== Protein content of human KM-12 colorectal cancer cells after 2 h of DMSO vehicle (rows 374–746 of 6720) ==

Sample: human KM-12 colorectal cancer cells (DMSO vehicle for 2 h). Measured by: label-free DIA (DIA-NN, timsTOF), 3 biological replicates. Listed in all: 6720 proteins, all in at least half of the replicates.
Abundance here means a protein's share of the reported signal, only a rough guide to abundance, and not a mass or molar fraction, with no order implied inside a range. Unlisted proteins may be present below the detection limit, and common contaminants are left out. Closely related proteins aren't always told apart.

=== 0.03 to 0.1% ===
• ABCF2
• ABCG2
• ACAT1
• ACLY
• ACTR2
• AIMP2
• ALDH1A1
• ALDH2
• ANP32A
• ANXA11
• ANXA4
• AP1B1
• AP1G1
• AP2B1
• APEX1
• API5
• ARF1
• ARHGDIA
• ARL6IP5
• ARPC3
• ATIC
• ATP5F1C
• ATP5F1D
• ATP5PB
• ATP5PD
• BYSL
• BZW1
• C11orf98
• C1QBP
• CAPZA1
• CBX3
• CCDC47
• CCT2
• CCT5
• CCT7
• CD55
• CDC5L
• CDK11B
• CEPT1
• CHD4
• CKAP4
• CKMT1A
• CMPK1
• COPB1
• COPB2
• CORO1B
• CORO1C
• COX6A1
• CPNE3
• CS
• CSNK2A1
• CTNNA1
• CTNND1
• CTTN
• CYB5B
• CYFIP1
• DDX18
• DDX23
• DDX46
• DDX47
• DDX56
• DEK
• DKC1
• DNAJA1
• DNAJA3
• DNM2
• DNM3
• DNMT1
• DRG1
• DSP
• DYNC1H1
• EIF1AX
• EIF2S1
• EIF2S2
• EIF3D
• EIF3F
• EIF3H
• EIF3J
• EIF3L
• EIF3M
• EIF4A2
• EIF4B
• EIF4E
• EIF4G2
• EIF5
• EIF5A
• EML4
• ESYT1
• ETF1
• ETFA
• FARSA
• FBL
• FEN1
• FKBP3
• FUBP1
• FXR1
• GANAB
• GDI2
• GLUD1
• GNB2
• GNG12
• GNL3
• GOT2
• GPI
• GTPBP4
• H1-0
• H2AX
• H3-7
• HADHA
• HADHB
• HDLBP
• HEATR1
• HM13
• HMGB2
• HNRNPA0
• HNRNPF
• HNRNPH3
• HNRNPL
• HNRNPUL1
• HSD17B12
• HSD17B4
• IDH1
• IDH2
• IK
• IMMT
• IMPDH2
• ITGA6
• KHSRP
• KIF2C
• KPNA2
• LASP1
• LGALS3
• LGALS3BP
• LGALS4
• LMNB2
• LONP1
• LRRC47
• LSM3
• LUC7L2
• LYZ
• MAGOH/MAGOHB
• MAPRE1
• MCM2
• MCM3
• MCM4
• MCM6
• MCM7
• MGST2
• MGST3
• MKI67
• MOGS
• MRPL15
• MRPS23
• MRPS34
• MRTO4
• MTDH
• MYBBP1A
• MYH14
• MYL9
• MYOF
• NARS1
• NAT10
• NDUFA4
• NDUFA9
• NDUFAB1
• NDUFS2
• NDUFS3
• NDUFS8
• NDUFV2
• NOP56
• NQO1
• NUDC
• NUDT21
• NUP93
• OLA1
• OSTC
• PARK7
• PDAP1
• PDCD11
• PDIA4
• PDIA6
• PES1
• PGAM5
• PGK1
• PKP3
• PLS1
• PPA1
• PRDX3
• PRDX5
• PRPF19
• PRPF40A
• PRPS1
• PSAT1
• PSIP1
• PSMA4
• PSMA7
• PSMB2
• PSMB4
• PSMC1
• PSMC2
• PSMC5
• PSMD3
• PSMD6
• PSMD8
• PSME1
• PSME3
• QARS1
• RAB11B
• RAB14
• RAB7A
• RAC1
• RAD18
• RALY
• RARS1
• RBM14
• RBM4
• RMDN3
• RNPEP
• RPF2
• RPL11
• RPL22L1
• RPL30
• RPL31
• RPL35A
• RPL37A
• RPL39/RPL39P5
• RPL7L1
• RPN2
• RPRD1B
• RPS21
• RRP1
• RRP12
• RTCB
• RTRAF
• RUVBL2
• S100P
• SAMM50
• SARNP
• SART3
• SBDS
• SCAF8
• SEPTIN11
• SEPTIN7
• SERBP1
• SERPINB1
• SERPINB5
• SF3A1
• SF3A3
• SLC12A2
• SLC3A2
• SLIRP
• SMARCA5
• SMU1
• SNRPA
• SNRPD1
• SNRPD2
• SNRPF
• SNU13
• SRP14
• SRP68
• SRSF6
• ST13
• STMN1
• STT3A
• STT3B
• SUB1
• TCEA1
• TCP1
• TECR
• TFRC
• TMCO1
• TMEM33
• TNIK
• TOMM70
• TOP2B
• TPM4
• TPT1
• TRA2A
• TRAP1
• TXN
• TXNDC17
• UBA1
• UQCRC1
• USP10
• VAPA
• VAPB
• VARS1
• VIM
• WDR1
• WDR43
• XRN2
• YARS1
• YWHAB
• YWHAG
• ZNF207

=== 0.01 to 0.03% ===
• AHSA1
• AP1M2
• AP3M1
• ARF6
• BAZ1B
• BCLAF1
• BMS1
• BRIX1
• CALR
• CCAR2
• CHLSN
• CKAP5
• CNOT1
• COPG1
• CPSF7
• DDX27
• DDX39A
• DNAJB1
• DR1
• DYNLL1
• EIF2A
• EIF3I
• EMD
• ERH
• FAM120A
• FTSJ3
• G3BP2
• H1-10
• H2AC4/H2AC25/H2AC6
• HARS1
• HDGF
• HK2
• IMP3
• KPNB1
• LARS1
• LSG1
• MRPL11
• MRPL17
• MVP
• NSA2
• NSF
• NUMA1
• OCIAD2
• PAF1
• PDCD5
• POF1B
• PSMA1
• PSMD2
• PSMD4
• PTMA
• RAB10
• RBM12
• RBM8A
• RFC5
• RHOA
• RTN4
• S100A10
• S100A16
• SCD
• SEC11A
• SEC61G
• SF1
• SLC25A11
• SLC25A13
• SNRNP40
• SRPRB
• TALDO1
• TARDBP
• TCOF1
• THOC2
• U2SURP
• UBTF
• UFD1
• UFL1
• UQCRB
• VPS26A
• VPS35
• YWHAQ